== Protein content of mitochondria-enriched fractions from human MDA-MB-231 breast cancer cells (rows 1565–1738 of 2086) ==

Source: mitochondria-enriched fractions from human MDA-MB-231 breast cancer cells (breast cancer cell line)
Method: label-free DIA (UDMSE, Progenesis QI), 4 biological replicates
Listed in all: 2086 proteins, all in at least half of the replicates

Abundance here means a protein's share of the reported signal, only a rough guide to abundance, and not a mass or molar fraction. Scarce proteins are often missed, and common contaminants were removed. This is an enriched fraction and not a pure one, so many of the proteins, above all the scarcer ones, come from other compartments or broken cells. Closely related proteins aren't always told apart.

1565. TAOK3 Serine/threonine-protein kinase TAO3 [10 ppm]
1566. POTED/POTEC POTE ankyrin domain family member D [10 ppm]
1567. GCN1 Stalled ribosome sensor GCN1 [9.9 ppm]
1568. LIG3 DNA ligase 3 [9.7 ppm]
1569. COL2A1 Collagen alpha-1(II) chain [9.7 ppm]
1570. PKD1 Polycystin-1 [9.7 ppm]
1571. SNX6 Sorting nexin-6 [9.6 ppm]
1572. TAGLN2 Transgelin-2 [9.6 ppm]
1573. PXDNL Probable oxidoreductase PXDNL [9.6 ppm]
1574. EEA1 Early endosome antigen 1 [9.6 ppm]
1575. BAIAP3 BAI1-associated protein 3 [9.5 ppm]
1576. HIBADH 3-hydroxyisobutyrate dehydrogenase, mitochondrial [9.5 ppm]
1577. ZDHHC5 Palmitoyltransferase ZDHHC5 [9.5 ppm]
1578. SIX6OS1 Protein SIX6OS1 [9.5 ppm]
1579. DPP10 Inactive dipeptidyl peptidase 10 [9.4 ppm]
1580. CDH23 Cadherin-23 [9.3 ppm]
1581. HRAS/NRAS GTPase HRas [9.3 ppm]
1582. STUB1 E3 ubiquitin-protein ligase CHIP [9.3 ppm]
1583. STXBP5 Syntaxin-binding protein 5 [9.3 ppm]
1584. MDH1B Putative malate dehydrogenase 1B [9.3 ppm]
1585. SIK3 Serine/threonine-protein kinase SIK3 [9.2 ppm]
1586. CC2D1A Coiled-coil and C2 domain-containing protein 1A [9.2 ppm]
1587. SND1 Staphylococcal nuclease domain-containing protein 1 [9.2 ppm]
1588. REXO1 RNA exonuclease 1 homolog [9.1 ppm]
1589. BRCA1 Breast cancer type 1 susceptibility protein [9.1 ppm]
1590. IFT70B Intraflagellar transport protein 70B [9.1 ppm]
1591. EPHA8 Ephrin type-A receptor 8 [9.1 ppm]
1592. IQSEC2 IQ motif and SEC7 domain-containing protein 2 [9 ppm]
1593. COX20 Cytochrome c oxidase assembly protein COX20, mitochondrial [9 ppm]
1594. CNN2 Calponin-2 [8.9 ppm]
1595. STIM2 Stromal interaction molecule 2 [8.9 ppm]
1596. ALCAM CD166 antigen [8.9 ppm]
1597. ZNF302 Zinc finger protein 302 [8.9 ppm]
1598. ERAL1 GTPase Era, mitochondrial [8.9 ppm]
1599. CA9 Carbonic anhydrase 9 [8.9 ppm]
1600. ARHGAP1 Rho GTPase-activating protein 1 [8.8 ppm]
1601. HK2 Hexokinase-2 [8.8 ppm]
1602. GCC2 GRIP and coiled-coil domain-containing protein 2 [8.7 ppm]
1603. SFXN4 Sideroflexin-4 [8.7 ppm]
1604. SPAG5 Sperm-associated antigen 5 [8.7 ppm]
1605. MYH7 Myosin-7 [8.7 ppm]
1606. KBTBD8 Kelch repeat and BTB domain-containing protein 8 [8.7 ppm]
1607. UBR2 E3 ubiquitin-protein ligase UBR2 [8.7 ppm]
1608. ACOT2/ACOT1 Acyl-coenzyme A thioesterase 2, mitochondrial [8.6 ppm]
1609. PCNT Pericentrin [8.6 ppm]
1610. RAB5A Ras-related protein Rab-5A [8.5 ppm]
1611. OGDHL 2-oxoglutarate dehydrogenase-like, mitochondrial [8.5 ppm]
1612. STPG2 Sperm-tail PG-rich repeat-containing protein 2 [8.5 ppm]
1613. KNL1 Outer kinetochore KNL1 complex subunit KNL1 [8.5 ppm]
1614. VPS45 Vacuolar protein sorting-associated protein 45 [8.5 ppm]
1615. FAM186A Protein FAM186A [8.4 ppm]
1616. TBC1D5 TBC1 domain family member 5 [8.4 ppm]
1617. ZNF101 Zinc finger protein 101 [8.4 ppm]
1618. PSMD12 26S proteasome non-ATPase regulatory subunit 12 [8.4 ppm]
1619. AHI1 Jouberin [8.4 ppm]
1620. XRCC4 DNA repair protein XRCC4 [8.3 ppm]
1621. FGFR3 Fibroblast growth factor receptor 3 [8.3 ppm]
1622. CACNA1A Voltage-dependent P/Q-type calcium channel subunit alpha-1A [8.3 ppm]
1623. CCDC168 Leucine-rich repeat transmembrane protein CCDC168 [8.2 ppm]
1624. CASS4 Cas scaffolding protein family member 4 [8.2 ppm]
1625. EPS8L2 Epidermal growth factor receptor kinase substrate 8-like protein 2 [8.2 ppm]
1626. ABHD11 sn-1-specific diacylglycerol lipase ABHD11 [8.2 ppm]
1627. UFL1 E3 UFM1-protein ligase 1 [8.1 ppm]
1628. CRNKL1 Crooked neck-like protein 1 [8.1 ppm]
1629. ESCO1 N-acetyltransferase ESCO1 [8.1 ppm]
1630. SNX31 Sorting nexin-31 [8 ppm]
1631. RIMS1 Regulating synaptic membrane exocytosis protein 1 [8 ppm]
1632. PLXDC1 Plexin domain-containing protein 1 [8 ppm]
1633. NDUFA10 NADH dehydrogenase [ubiquinone] 1 alpha subcomplex subunit 10, mitochondrial [8 ppm]
1634. PTGFRN Prostaglandin F2 receptor negative regulator [8 ppm]
1635. RIMBP3C/RIMBP3B/RIMBP3 RIMS-binding protein 3C [8 ppm]
1636. PARD3 Partitioning defective 3 homolog [7.9 ppm]
1637. ABCF3 ATP-binding cassette sub-family F member 3 [7.9 ppm]
1638. ATP2C2 Calcium-transporting ATPase type 2C member 2 [7.9 ppm]
1639. MIA2 Melanoma inhibitory activity protein 2 [7.9 ppm]
1640. CFAP54 Cilia- and flagella-associated protein 54 [7.9 ppm]
1641. NME2/NME2P1 Nucleoside diphosphate kinase B [7.9 ppm]
1642. TANC2 Protein TANC2 [7.8 ppm]
1643. NRM Nurim [7.8 ppm]
1644. DYNC1LI1 Cytoplasmic dynein 1 light intermediate chain 1 [7.8 ppm]
1645. TRPV3 Transient receptor potential cation channel subfamily V member 3 [7.8 ppm]
1646. FANCA Fanconi anemia group A protein [7.7 ppm]
1647. CNTNAP2 Contactin-associated protein-like 2 [7.7 ppm]
1648. RC3H1 Roquin-1 [7.7 ppm]
1649. MYH13 Myosin-13 [7.6 ppm]
1650. NCAPD3 Condensin-2 complex subunit D3 [7.6 ppm]
1651. FARP2 FERM, ARHGEF and pleckstrin domain-containing protein 2 [7.6 ppm]
1652. PDE1B Dual specificity calcium/calmodulin-dependent 3',5'-cyclic nucleotide phosphodiesterase 1B [7.5 ppm]
1653. CCDC13 Coiled-coil domain-containing protein 13 [7.4 ppm]
1654. APC2 Adenomatous polyposis coli protein 2 [7.4 ppm]
1655. SF3A1 Splicing factor 3A subunit 1 [7.4 ppm]
1656. UNC45A Protein unc-45 homolog A [7.3 ppm]
1657. TCF20 Transcription factor 20 [7.3 ppm]
1658. DIDO1 Death-inducer obliterator 1 [7.3 ppm]
1659. NDUFB11 NADH dehydrogenase [ubiquinone] 1 beta subcomplex subunit 11, mitochondrial [7.3 ppm]
1660. NEFM Neurofilament medium polypeptide [7.3 ppm]
1661. CDCP1 CUB domain-containing protein 1 [7.3 ppm]
1662. PCDHGB7/PCDHGA8 Protocadherin gamma-B7 [7.3 ppm]
1663. TBCD Tubulin-specific chaperone D [7.3 ppm]
1664. MBTPS1 Membrane-bound transcription factor site-1 protease [7.3 ppm]
1665. WNT9B Protein Wnt-9b [7.2 ppm]
1666. FDFT1 Squalene synthase [7.2 ppm]
1667. ANKRD16 Ankyrin repeat domain-containing protein 16 [7.2 ppm]
1668. SETMAR Histone-lysine N-methyltransferase SETMAR [7.2 ppm]
1669. U2AF2 Splicing factor U2AF 65 kDa subunit [7.2 ppm]
1670. MDGA2 MAM domain-containing glycosylphosphatidylinositol anchor protein 2 [7.2 ppm]
1671. MAN2A1 Alpha-mannosidase 2 [7.1 ppm]
1672. COL11A2 Collagen alpha-2(XI) chain [7.1 ppm]
1673. KIAA0586 Protein TALPID3 [7.1 ppm]
1674. TNS1 Tensin-1 [7.1 ppm]
1675. DDX51 ATP-dependent RNA helicase DDX51 [7 ppm]
1676. IFIH1 Interferon-induced helicase C domain-containing protein 1 [7 ppm]
1677. TP53BP2 Apoptosis-stimulating of p53 protein 2 [7 ppm]
1678. ZZEF1 Zinc finger ZZ-type and EF-hand domain-containing protein 1 [7 ppm]
1679. EPB41L3 Band 4.1-like protein 3 [6.9 ppm]
1680. SH3PXD2B SH3 and PX domain-containing protein 2B [6.9 ppm]
1681. OXA1L Mitochondrial inner membrane protein OXA1L [6.8 ppm]
1682. MCAM Cell surface glycoprotein MUC18 [6.8 ppm]
1683. LAD1 Ladinin-1 [6.8 ppm]
1684. TENM3 Teneurin-3 [6.8 ppm]
1685. ODAD4 Outer dynein arm-docking complex subunit 4 [6.8 ppm]
1686. KSR1 Kinase suppressor of Ras 1 [6.7 ppm]
1687. LRRC47 Leucine-rich repeat-containing protein 47 [6.7 ppm]
1688. BTBD8 BTB/POZ domain-containing protein 8 [6.7 ppm]
1689. SPAG1 Sperm-associated antigen 1 [6.7 ppm]
1690. GDF6 Growth/differentiation factor 6 [6.7 ppm]
1691. RNF6 E3 ubiquitin-protein ligase RNF6 [6.7 ppm]
1692. C2CD6 Cation channel sperm-associated targeting subunit tau [6.7 ppm]
1693. IFT172 Intraflagellar transport protein 172 homolog [6.6 ppm]
1694. RAPGEF2 Rap guanine nucleotide exchange factor 2 [6.6 ppm]
1695. IFT122 Intraflagellar transport protein 122 homolog [6.6 ppm]
1696. ARHGEF26 Rho guanine nucleotide exchange factor 26 [6.6 ppm]
1697. PCBP3 Poly(rC)-binding protein 3 [6.6 ppm]
1698. NRDC Nardilysin [6.5 ppm]
1699. DNHD1 Dynein heavy chain domain-containing protein 1 [6.5 ppm]
1700. MICU1 Calcium uptake protein 1, mitochondrial [6.5 ppm]
1701. FILIP1 Filamin-A-interacting protein 1 [6.5 ppm]
1702. ACTR3B/ACTR3C Actin-related protein 3B [6.5 ppm]
1703. ZNF185 Zinc finger protein 185 [6.4 ppm]
1704. DDRGK1 DDRGK domain-containing protein 1 [6.4 ppm]
1705. NWD1 NACHT domain- and WD repeat-containing protein 1 [6.4 ppm]
1706. GARS1 Glycine--tRNA ligase [6.4 ppm]
1707. TSFM Elongation factor Ts, mitochondrial [6.3 ppm]
1708. ZNF804A Zinc finger protein 804A [6.3 ppm]
1709. ASPM Abnormal spindle-like microcephaly-associated protein [6.3 ppm]
1710. DGKH Diacylglycerol kinase eta [6.3 ppm]
1711. UNC13D Protein unc-13 homolog D [6.3 ppm]
1712. ABCC12 ATP-binding cassette sub-family C member 12 [6.3 ppm]
1713. GNAI2 Guanine nucleotide-binding protein G(i) subunit alpha-2 [6.2 ppm]
1714. TARS3 Threonine--tRNA ligase 2, cytoplasmic [6.2 ppm]
1715. VPS35L VPS35 endosomal protein-sorting factor-like [6.2 ppm]
1716. ATP5ME ATP synthase F(0) complex subunit e, mitochondrial [6.1 ppm]
1717. EXOC4 Exocyst complex component 4 [6.1 ppm]
1718. LAMC2 Laminin subunit gamma-2 [6.1 ppm]
1719. GALNT2 Polypeptide N-acetylgalactosaminyltransferase 2 [6.1 ppm]
1720. KLC4 Kinesin light chain 4 [6.1 ppm]
1721. LRRC28 Leucine-rich repeat-containing protein 28 [6 ppm]
1722. TEX11 Testis-expressed protein 11 [6 ppm]
1723. MAST2 Microtubule-associated serine/threonine-protein kinase 2 [6 ppm]
1724. GRB14 Growth factor receptor-bound protein 14 [6 ppm]
1725. MED17 Mediator of RNA polymerase II transcription subunit 17 [6 ppm]
1726. EML6 Echinoderm microtubule-associated protein-like 6 [6 ppm]
1727. PNPLA4 Patatin-like phospholipase domain-containing protein 4 [6 ppm]
1728. EIF2A Eukaryotic translation initiation factor 2A [6 ppm]
1729. MUTYH Adenine DNA glycosylase [6 ppm]
1730. AHNAK Neuroblast differentiation-associated protein AHNAK [6 ppm]
1731. CAPRIN2 Caprin-2 [5.9 ppm]
1732. ZNF845 Zinc finger protein 845 [5.9 ppm]
1733. PRKCSH Glucosidase 2 subunit beta [5.9 ppm]
1734. SUMF2 Inactive C-alpha-formylglycine-generating enzyme 2 [5.9 ppm]
1735. KIF22 Kinesin-like protein KIF22 [5.9 ppm]
1736. SRCIN1 SRC kinase signaling inhibitor 1 [5.9 ppm]
1737. GLG1 Golgi apparatus protein 1 [5.8 ppm]
1738. STRCP1/STRC Putative stereocilin-like protein [5.8 ppm]